Title: Tb927.11.13180, Present in the outer mitochondrial membrane proteome 10 in Trypanosoma brucei

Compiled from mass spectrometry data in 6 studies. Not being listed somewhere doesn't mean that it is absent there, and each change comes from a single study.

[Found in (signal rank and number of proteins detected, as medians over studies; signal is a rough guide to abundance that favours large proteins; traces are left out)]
* cultured cells  no. 610 of 3700 (4 studies, 140 to 910)
* bloodstream form  no. 830 of 3900 (1 study)

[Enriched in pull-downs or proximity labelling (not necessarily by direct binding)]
* streptavidin pull-downs of biotinylated proteins from Trypanosoma brucei bloodstream-form cells; PABP1-TurboID pull-down vs untagged wild-type control: quantified only in PABP1 bait (n=3)
* streptavidin pull-downs from Trypanosoma brucei bloodstream forms; CARP3-BirA* proximity labelling vs control: 2.2-fold (n=3)